Title: rplR Large ribosomal subunit protein uL18, Zymomonas mobilis

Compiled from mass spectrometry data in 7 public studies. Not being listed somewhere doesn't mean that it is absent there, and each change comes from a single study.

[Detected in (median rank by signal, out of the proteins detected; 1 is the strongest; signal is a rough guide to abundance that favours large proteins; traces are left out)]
- cultured cells — #96 of 1500 (7 studies, 60 to 260)

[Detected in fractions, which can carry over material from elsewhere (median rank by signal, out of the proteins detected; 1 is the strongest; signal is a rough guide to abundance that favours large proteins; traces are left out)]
- cultured cells, culture medium — #120 of 1200 (1 study)

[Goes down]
- cell pellets of Zymomonas mobilis ZM4 expressing Caulobacter crescentus glycosyl hydrolase GH3; cellobiose-adapted growth vs glucose growth: 2.4x (n=3)
- extracellular fraction (culture supernatant) of Zymomonas mobilis ZM4 expressing Caulobacter crescentus glycosyl hydrolase GH3; cellobiose-adapted growth vs glucose growth: 1.7x (n=3)
- Zymomonas mobilis ZM4 cells grown in rich medium with glucose; aerobic vs anaerobic growth, rich medium, stationary phase: 1.7x (n=3)
- Zymomonas mobilis ZM4 cultures grown anaerobically; 0.8 M ethanol vs untreated minimal medium: 1.6x (n=3)